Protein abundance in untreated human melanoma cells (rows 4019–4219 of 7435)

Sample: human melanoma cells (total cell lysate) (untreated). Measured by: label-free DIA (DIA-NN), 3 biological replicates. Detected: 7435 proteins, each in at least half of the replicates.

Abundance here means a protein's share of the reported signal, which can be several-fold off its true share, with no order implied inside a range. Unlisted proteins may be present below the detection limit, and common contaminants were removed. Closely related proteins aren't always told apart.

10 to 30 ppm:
- AAAS – Aladin [Q9NRG9]
- ACTR6 – Actin-related protein 6 [Q9GZN1]
- AFAP1L1 – Actin filament-associated protein 1-like 1 [Q8TED9]
- ALG11 – GDP-Man:Man(3)GlcNAc(2)-PP-Dol alpha-1,2-mannosyltransferase [Q2TAA5]
- AMBRA1 – Activating molecule in BECN1-regulated autophagy protein 1 [Q9C0C7]
- AMMECR1 – Nuclear protein AMMECR1 [Q9Y4X0]
- ANGPTL2 – Angiopoietin-related protein 2 [Q9UKU9]
- ANKLE2 – Ankyrin repeat and LEM domain-containing protein 2 [Q86XL3]
- ANKRD54 – Ankyrin repeat domain-containing protein 54 [Q6NXT1]
- AP3M2 – AP-3 complex subunit mu-2 [P53677]
- APOBEC3F/APOBEC3G – DNA dC->dU-editing enzyme APOBEC-3F [Q8IUX4]
- ARHGEF6 – Rho guanine nucleotide exchange factor 6 [Q15052]
- ARMT1 – Damage-control phosphatase ARMT1 [Q9H993]
- ARNT – Aryl hydrocarbon receptor nuclear translocator [P27540]
- ATL2 – Atlastin-2 [Q8NHH9]
- ATP5IF1 – ATPase inhibitor, mitochondrial [Q9UII2]
- ATP5PB – ATP synthase peripheral stalk subunit b, mitochondrial [P24539]
- ATP6V0A2 – V-type proton ATPase 116 kDa subunit a 2 [Q9Y487]
- ATPAF2 – ATP synthase mitochondrial F1 complex assembly factor 2 [Q8N5M1]
- ATXN1L – Ataxin-1-like [P0C7T5]
- BAG4 – BAG family molecular chaperone regulator 4 [O95429]
- BSCL2 – Seipin [Q96G97]
- C15orf40 – UPF0235 protein C15orf40 [Q8WUR7]
- C1orf122 – Uncharacterized protein C1orf122 [Q6ZSJ8]
- C2orf76 – UPF0538 protein C2orf76 [Q3KRA6]
- CAMSAP1 – Calmodulin-regulated spectrin-associated protein 1 [Q5T5Y3]
- CASP2 – Caspase-2 [P42575]
- CBX4 – E3 SUMO-protein ligase CBX4 [O00257]
- CCDC47 – PAT complex subunit CCDC47 [Q96A33]
- CCNA2 – Cyclin-A2 [P20248]
- CCNDBP1 – Cyclin-D1-binding protein 1 [O95273]
- CCNT1 – Cyclin-T1 [O60563]
- CDC26 – Anaphase-promoting complex subunit CDC26 [Q8NHZ8]
- CDCA3 – Cell division cycle-associated protein 3 [Q99618]
- CEP131 – Centrosomal protein of 131 kDa [Q9UPN4]
- CHD8 – Chromodomain-helicase-DNA-binding protein 8 [Q9HCK8]
- CLCN2 – Chloride channel protein 2 [P51788]
- CLDND1 – Claudin domain-containing protein 1 [Q9NY35]
- CLMN – Calmin [Q96JQ2]
- COL6A1 – Collagen alpha-1(VI) chain [P12109]
- CRIPT – Cysteine-rich PDZ-binding protein [Q9P021]
- CT55 – Cancer/testis antigen 55 [Q8WUE5]
- CTU1 – Cytoplasmic tRNA 2-thiolation protein 1 [Q7Z7A3]
- CTU2 – Cytoplasmic tRNA 2-thiolation protein 2 [Q2VPK5]
- DCP1B – mRNA-decapping enzyme 1B [Q8IZD4]
- DDR2 – Discoidin domain-containing receptor 2 [Q16832]
- DDX31 – ATP-dependent DNA helicase DDX31 [Q9H8H2]
- DDX52 – Probable ATP-dependent RNA helicase DDX52 [Q9Y2R4]
- DHX57 – Putative ATP-dependent RNA helicase DHX57 [Q6P158]
- DIAPH2 – Protein diaphanous homolog 2 [O60879]
- DNAJC21 – DnaJ homolog subfamily C member 21 [Q5F1R6]
- DNM3 – Dynamin-3 [Q9UQ16]
- EBNA1BP2 – Probable rRNA-processing protein EBP2 [Q99848]
- EHD3 – EH domain-containing protein 3 [Q9NZN3]
- ERI1 – 3'-5' exoribonuclease 1 [Q8IV48]
- EYA1 – Protein phosphatase EYA1 [Q99502]
- EYA3 – Protein phosphatase EYA3 [Q99504]
- FAHD1 – Oxaloacetate tautomerase FAHD1, mitochondrial [Q6P587]
- FAT1 – Protocadherin Fat 1 [Q14517]
- GAGE12J/GAGE7/GAGE12F/… – G antigen 12J [A6NER3]
- GBP4 – Guanylate-binding protein 4 [Q96PP9]
- GINS1 – DNA replication complex GINS protein PSF1 [Q14691]
- GOLM1 – Golgi membrane protein 1 [Q8NBJ4]
- GOLPH3 – Golgi phosphoprotein 3 [Q9H4A6]
- HDDC2 – 5'-deoxynucleotidase HDDC2 [Q7Z4H3]
- HERC2 – E3 ubiquitin-protein ligase HERC2 [O95714]
- HMCES – Abasic site processing protein HMCES [Q96FZ2]
- HSCB – Iron-sulfur cluster co-chaperone protein HscB [Q8IWL3]
- HYCC1 – Hyccin [Q9BYI3]
- IFIT5 – Interferon-induced protein with tetratricopeptide repeats 5 [Q13325]
- IFT25 – Intraflagellar transport protein 25 homolog [Q9Y547]
- INPP4A – Inositol polyphosphate-4-phosphatase type I A [Q96PE3]
- INTS14 – Integrator complex subunit 14 [Q96SY0]
- INTS15 – Integrator complex subunit 15 [Q96N11]
- INTS6L/INTS6 – Integrator complex subunit 6-like [Q5JSJ4]
- INTS7 – Integrator complex subunit 7 [Q9NVH2]
- ITGA6 – Integrin alpha-6 [P23229]
- KAT2A – Histone acetyltransferase KAT2A [Q92830]
- KATNAL1 – Katanin p60 ATPase-containing subunit A-like 1 [Q9BW62]
- KCTD5 – BTB/POZ domain-containing protein KCTD5 [Q9NXV2]
- KIFAP3 – Kinesin-associated protein 3 [Q92845]
- KMT2D – Histone-lysine N-methyltransferase 2D [O14686]
- LAMA4 – Laminin subunit alpha-4 [Q16363]
- LLPH – Protein LLP homolog [Q9BRT6]
- LRCH4 – Leucine-rich repeat and calponin homology domain-containing protein 4 [O75427]
- LRP2 – Low-density lipoprotein receptor-related protein 2 [P98164]
- LRRC8A – Volume-regulated anion channel subunit LRRC8A [Q8IWT6]
- MAP3K11 – Mitogen-activated protein kinase kinase kinase 11 [Q16584]
- MAP3K20 – Mitogen-activated protein kinase kinase kinase 20 [Q9NYL2]
- MCC – Colorectal mutant cancer protein [P23508]
- MDP1 – Magnesium-dependent phosphatase 1 [Q86V88]
- MED12 – Mediator of RNA polymerase II transcription subunit 12 [Q93074]
- MED16 – Mediator of RNA polymerase II transcription subunit 16 [Q9Y2X0]
- MED18 – Mediator of RNA polymerase II transcription subunit 18 [Q9BUE0]
- METTL9 – Protein-L-histidine N-pros-methyltransferase [Q9H1A3]
- MICAL1 – [F-actin]-monooxygenase MICAL1 [Q8TDZ2]
- MIER1 – Mesoderm induction early response protein 1 [Q8N108]
- MLLT1 – Protein ENL [Q03111]
- MRPL18 – Large ribosomal subunit protein uL18m [Q9H0U6]
- MRPL37 – Large ribosomal subunit protein mL37 [Q9BZE1]
- MRPL58 – Large ribosomal subunit protein mL62 [Q14197]
- MRPS2 – Small ribosomal subunit protein uS2m [Q9Y399]
- MRPS23 – Small ribosomal subunit protein mS23 [Q9Y3D9]
- MRPS28 – Small ribosomal subunit protein bS1m [Q9Y2Q9]
- MTCL2 – Microtubule cross-linking factor 2 [O94964]
- MTM1 – Myotubularin [Q13496]
- NAT1 – Arylamine N-acetyltransferase 1 [P18440]
- NCAPH2 – Condensin-2 complex subunit H2 [Q6IBW4]
- NCLN – BOS complex subunit NCLN [Q969V3]
- NCOA2 – Nuclear receptor coactivator 2 [Q15596]
- NEO1 – Neogenin [Q92859]
- NFAT5 – Nuclear factor of activated T-cells 5 [O94916]
- NOL9 – Polynucleotide 5'-hydroxyl-kinase NOL9 [Q5SY16]
- NOMO1 – BOS complex subunit NOMO1 [Q15155]
- NR2C2 – Nuclear receptor subfamily 2 group C member 2 [P49116]
- NUDT15 – Nucleotide triphosphate diphosphatase NUDT15 [Q9NV35]
- OSBPL11 – Oxysterol-binding protein-related protein 11 [Q9BXB4]
- OSBPL1A – Oxysterol-binding protein-related protein 1 [Q9BXW6]
- OXSM – 3-oxoacyl-[acyl-carrier-protein] synthase, mitochondrial [Q9NWU1]
- PAIP2 – Polyadenylate-binding protein-interacting protein 2 [Q9BPZ3]
- PCLAF – PCNA-associated factor [Q15004]
- PDE4DIP – Myomegalin [Q5VU43]
- PHLDA3 – Pleckstrin homology-like domain family A member 3 [Q9Y5J5]
- PHLDB1 – Pleckstrin homology-like domain family B member 1 [Q86UU1]
- PKD2 – Polycystin-2 [Q13563]
- PLXNB3 – Plexin-B3 [Q9ULL4]
- POLR2J – DNA-directed RNA polymerase II subunit RPB11-a [P52435]
- POP4 – Ribonuclease P protein subunit p29 [O95707]
- PPP1R2 – Protein phosphatase inhibitor 2 [P41236]
- PPP2R5E – Serine/threonine-protein phosphatase 2A 56 kDa regulatory subunit epsilon isoform [Q16537]
- PPP4R3B – Serine/threonine-protein phosphatase 4 regulatory subunit 3B [Q5MIZ7]
- PRMT6 – Protein arginine N-methyltransferase 6 [Q96LA8]
- PTDSS2 – Phosphatidylserine synthase 2 [Q9BVG9]
- PUM2 – Pumilio homolog 2 [Q8TB72]
- PYCR1 – Pyrroline-5-carboxylate reductase 1, mitochondrial [P32322]
- QSOX1 – Sulfhydryl oxidase 1 [O00391]
- RAB29 – Ras-related protein Rab-7L1 [O14966]
- RABAC1 – Prenylated Rab acceptor protein 1 [Q9UI14]
- RABGEF1 – Rab5 GDP/GTP exchange factor [Q9UJ41]
- RBM4 – RNA-binding protein 4 [Q9BWF3]
- RBM5 – RNA-binding protein 5 [P52756]
- RBPJ – Recombining binding protein suppressor of hairless [Q06330]
- RCOR3 – REST corepressor 3 [Q9P2K3]
- RDH14 – Retinol dehydrogenase 14 [Q9HBH5]
- RETSAT – All-trans-retinol 13,14-reductase [Q6NUM9]
- RFK – Riboflavin kinase [Q969G6]
- RFX5 – DNA-binding protein RFX5 [P48382]
- RIOK3 – Serine/threonine-protein kinase RIO3 [O14730]
- RNASE1 – Ribonuclease pancreatic [P07998]
- RNF25 – E3 ubiquitin-protein ligase RNF25 [Q96BH1]
- RRP1B – Ribosomal RNA processing protein 1 homolog B [Q14684]
- SELENOO – Protein adenylyltransferase SelO, mitochondrial [Q9BVL4]
- SERINC5 – Serine incorporator 5 [Q86VE9]
- SGF29 – SAGA-associated factor 29 [Q96ES7]
- SH3BGRL2 – SH3 domain-binding glutamic acid-rich-like protein 2 [Q9UJC5]
- SH3PXD2B – SH3 and PX domain-containing protein 2B [A1X283]
- SHKBP1 – SH3KBP1-binding protein 1 [Q8TBC3]
- SHROOM2 – Protein Shroom2 [Q13796]
- SLC30A1 – Proton-coupled zinc antiporter SLC30A1 [Q9Y6M5]
- SLC67A1 – Solute carrier family 67 member A1 [Q96BI1]
- SLX9 – Ribosome biogenesis protein SLX9 homolog [Q9NSI2]
- SMARCAL1 – SWI/SNF-related matrix-associated actin-dependent regulator of chromatin subfamily A-like protein 1 [Q9NZC9]
- SPATS2 – Spermatogenesis-associated serine-rich protein 2 [Q86XZ4]
- SSH3 – Protein phosphatase Slingshot homolog 3 [Q8TE77]
- STING1 – Stimulator of interferon genes protein [Q86WV6]
- STRIP1 – Striatin-interacting protein 1 [Q5VSL9]
- STX6 – Syntaxin-6 [O43752]
- STXBP3 – Syntaxin-binding protein 3 [O00186]
- SUGP1 – SURP and G-patch domain-containing protein 1 [Q8IWZ8]
- SVIL – Supervillin [O95425]
- TBPL1 – TATA box-binding protein-like 1 [P62380]
- TCP11L1 – T-complex protein 11-like protein 1 [Q9NUJ3]
- TEX30 – Testis-expressed protein 30 [Q5JUR7]
- TM9SF3 – Transmembrane 9 superfamily member 3 [Q9HD45]
- TMEM123 – Porimin [Q8N131]
- TMEM205 – Transmembrane protein 205 [Q6UW68]
- TNIP1 – TNFAIP3-interacting protein 1 [Q15025]
- TOR1AIP2 – Torsin-1A-interacting protein 2 [Q8NFQ8]
- TPPP – Tubulin polymerization-promoting protein [O94811]
- TRAFD1 – TRAF-type zinc finger domain-containing protein 1 [O14545]
- TRPV2 – Transient receptor potential cation channel subfamily V member 2 [Q9Y5S1]
- TSEN2 – tRNA-splicing endonuclease subunit Sen2 [Q8NCE0]
- TTC13 – Tetratricopeptide repeat protein 13 [Q8NBP0]
- TUSC3 – Dolichyl-diphosphooligosaccharide--protein glycosyltransferase subunit TUSC3 [Q13454]
- TWSG1 – Twisted gastrulation protein homolog 1 [Q9GZX9]
- UBTF – Nucleolar transcription factor 1 [P17480]
- USP32 – Ubiquitin carboxyl-terminal hydrolase 32 [Q8NFA0]
- UTP14A – U3 small nucleolar RNA-associated protein 14 homolog A [Q9BVJ6]
- VIPAS39 – Spermatogenesis-defective protein 39 homolog [Q9H9C1]
- VPS72 – Vacuolar protein sorting-associated protein 72 homolog [Q15906]
- VPS8 – Vacuolar protein sorting-associated protein 8 homolog [Q8N3P4]
- WDFY2 – WD repeat and FYVE domain-containing protein 2 [Q96P53]
- WDR45 – WD repeat domain phosphoinositide-interacting protein 4 [Q9Y484]
- WDR73 – Integrator complex assembly factor WDR73 [Q6P4I2]
- WIPI2 – WD repeat domain phosphoinositide-interacting protein 2 [Q9Y4P8]
- WIZ – Protein Wiz [O95785]
- YARS2 – Tyrosine--tRNA ligase, mitochondrial [Q9Y2Z4]
- YIF1A – Protein YIF1A [O95070]
- YRDC – Threonylcarbamoyl-AMP synthase [Q86U90]
- ZBTB33 – Transcriptional regulator Kaiso [Q86T24]
- ZC3H18 – Zinc finger CCCH domain-containing protein 18 [Q86VM9]